lipA, Lipoyl synthase in Escherichia coli [P60716]

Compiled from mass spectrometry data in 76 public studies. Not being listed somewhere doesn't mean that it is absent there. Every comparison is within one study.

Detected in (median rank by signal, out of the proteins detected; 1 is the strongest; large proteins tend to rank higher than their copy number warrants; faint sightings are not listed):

  cultured cells (Escherichia coli with Escherichia virus T7): no. 280 of 2700 (1 study)
  cultured cells (Escherichia coli with Piromyces finnis): no. 320 of 1600 (1 study)
  cultured cells: no. 480 of 1700 (60 studies, middle half 310 to 740)
  cultured cells (Escherichia coli with Eggerthella lenta): no. 430 of 1300 (1 study)
  cultured cells (Escherichia coli with Escherichia phage hildybeyeler): no. 610 of 2400 (1 study)
  biofilm: no. 680 of 2100 (2 studies, 460 to 900)
  SNU-C5 cells (Homo sapiens with Escherichia coli): no. 5500 of 9100 (1 study)

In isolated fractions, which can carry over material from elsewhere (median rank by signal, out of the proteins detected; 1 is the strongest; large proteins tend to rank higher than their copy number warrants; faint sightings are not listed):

  cultured cells, 40S particles: no. 75 of 1000 (1 study)
  cultured cells, 50S ribosomal particles: no. 74 of 860 (1 study)
  cultured cells, 50S ribosomal subunits: no. 120 of 560 (1 study)
  cultured cells, membrane vesicles, gradient fraction 4: no. 240 of 2000 (1 study)
  cultured cells, 20S particles: no. 180 of 1100 (1 study)
  cultured cells, membranes: no. 280 of 2000 (1 study)
  cultured cells, membrane vesicles, gradient fraction 3: no. 270 of 1600 (1 study)
  cultured cells, membrane vesicles: no. 270 of 1500 (1 study)
  cultured cells, membrane vesicles, gradient fraction 11: no. 300 of 1900 (1 study)
  cultured cells, 30S ribosomal particles: no. 220 of 1000 (1 study)
  cultured cells, membrane vesicles, gradient fraction 8: no. 310 of 2000 (1 study)
  cultured cells, extracellular vesicles: no. 200 of 750 (1 study)
  cultured cells, membrane vesicles, gradient fraction 7: no. 340 of 2000 (1 study)
  cultured cells, membrane vesicles, gradient fraction 5: no. 350 of 2000 (1 study)
  cultured cells, insoluble fraction: no. 300 of 1500 (2 studies, 97 to 500)
  cultured cells, membrane vesicles, gradient fraction 6: no. 380 of 2000 (1 study)
  cultured cells, protein aggregates: no. 560 of 2400 (1 study)
  cultured cells, soluble high molecular weight fraction: no. 530 of 1800 (1 study)
  cultured cells, soluble fraction: no. 620 of 2100 (1 study)

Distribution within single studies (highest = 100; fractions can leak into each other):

  fractions of cultured cells: membrane vesicles, gradient fraction 4 100, membrane vesicles, gradient fraction 3 79, membranes 75, membrane vesicles, gradient fraction 8 73, down to membrane vesicles, gradient fraction 6 55

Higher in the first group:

  editing-deficient IleRS vs wild-type IleRS, both with clpB deletion and valine added, in Escherichia coli K-12 cells: 1.5× (n=4)
  editing-deficient IleRS vs wild-type IleRS, both with clpB deletion and norvaline added, in Escherichia coli K-12 cells: 2× (n=4)
  norvaline added vs no addition, editing-deficient IleRS with clpB deletion, in Escherichia coli K-12 cells: 2× (n=4)
  valine added vs no addition, editing-deficient IleRS, in Escherichia coli K-12 cells: 1.7× (n=4)
  norvaline added vs no addition, editing-deficient IleRS, in Escherichia coli K-12 cells: 2.8× (n=4)
  aerobic vs anaerobic growth, wild type, in uropathogenic Escherichia coli CFT073 cells grown in MOPS glucose minimal medium: 2× (n=3)
  sdsR deletion vs wild type, in Escherichia coli K-12 MG1655 cells grown in Gutnick minimal medium and nitrogen-starved for 24 h: 2.3× (n=3)
  reduced CM-AMP1 (sub-lethal) vs untreated, in Escherichia coli K-12 cultures: 1.6× (n=5)
  tusA deletion vs wild type, in Escherichia coli BW25113 cells grown anaerobically in LB with nitrate: 2× (n=3)
  mnmA deletion vs wild type, in Escherichia coli BW25113 cells grown anaerobically in LB with nitrate: 1.8× (n=3)
  glucose plus casamino acids vs glucose only, wild type, in Escherichia coli BW25113 cells grown in M9 minimal medium: 3.9× (n=3)
  glucose plus casamino acids vs glucose only, argR deletion, in Escherichia coli BW25113 cells grown in M9 minimal medium: 2.8× (n=3)
  glucose plus casamino acids vs glucose only, strain LY177, in Escherichia coli cells grown in M9 minimal medium: 3.9× (n=3)
  evolved clones after 18 rounds of adaptive evolution vs starting unevolved strain, in engineered fermentation-deficient Escherichia coli CM15 strain expressing the rBOX fatty-alcohol pathway, grown on glucose in M9 medium: 6.1× (n=3)
  Resc4 expression vs natural metC expression, in soluble fraction of E. coli delta metC cells grown in minimal medium to stationary phase: 2.5× (n=3)
  EPEC-0 infection (2 h) vs uninfected, in human SNU-C5 colorectal cancer cells: 6× (n=2)
  EPEC-1 infection (2 h) vs uninfected, in human SNU-C5 colorectal cancer cells: 28× (n=2)
  EPEC-2 infection (2 h) vs uninfected, in human SNU-C5 colorectal cancer cells: 22× (n=2)
  EPEC-1 TirAA infection (2 h) vs uninfected, in human SNU-C5 colorectal cancer cells: 32× (n=2)

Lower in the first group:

  fur deletion vs wild type, anaerobic growth, in uropathogenic Escherichia coli CFT073 cells grown in MOPS glucose minimal medium: 1.6× (n=3)
  fur deletion vs wild type, anaerobic growth, in Escherichia coli K-12 MG1655 cells grown in MOPS glucose minimal medium: 2.1× (n=3)
  fur deletion vs wild type, aerobic growth, in Escherichia coli K-12 MG1655 cells grown in MOPS glucose minimal medium: 1.6× (n=3)
  90 min outgrowth vs stationary phase (0 min), in Escherichia coli K-12 cells growing in LB: 1.6× (n=2)
  carbon starvation (4 h in M9 salts without carbon) vs exponential growth in LB, in Escherichia coli K-12 cultures grown in LB: 4.3× (n=2)
  early stationary phase vs exponential phase, in Escherichia coli K-12 DH5α cells grown in M9LB medium: 2.4× (n=3)
  early stationary phase vs exponential phase, in OOPS interphase (protein-RNA adducts) from UV-cross-linked Escherichia coli K-12 DH5α cells grown in M9LB medium: 1.7× (n=3)
  2,2'-dipyridyl (iron chelation) vs no chelator, in tusA deletion, in Escherichia coli BW25113 cells grown anaerobically in LB with nitrate: 3.3× (n=3)
  K4M* strain vs K4e parental strain, during mevalonate production, in engineered formatotrophic Escherichia coli K4 strains carrying the mevalonate pathway plasmid: 3.4× (n=4)
  K4M* strain vs K4e parental strain, in engineered formatotrophic Escherichia coli K4 strains: 2.2× (n=3)
  tolC ybjP double deletion vs wild type, stationary phase, in Escherichia coli BW25113 cells grown in Mueller Hinton broth, stationary phase: 1.8× (n=3)

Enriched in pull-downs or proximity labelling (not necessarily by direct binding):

  XP probe pull-down vs DMSO without probe, in avidin pull-downs from Escherichia coli K12 cells: 2.2× (n=4)
  probe A-PM-P2 50 µM vs DMSO, in probe-labelled Escherichia coli K-12 cells, avidin pull-down: 2.1× (n=4)

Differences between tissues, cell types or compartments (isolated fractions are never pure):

  Tris/SDS-soluble fraction vs Tris-soluble fraction, in Escherichia coli K-12 MG1655 cells grown in LB to early stationary phase: 1.7× lower (n=3)
  outer membrane vesicles vs parent whole bacteria, in Escherichia coli cultured cells: 23× higher (n=3)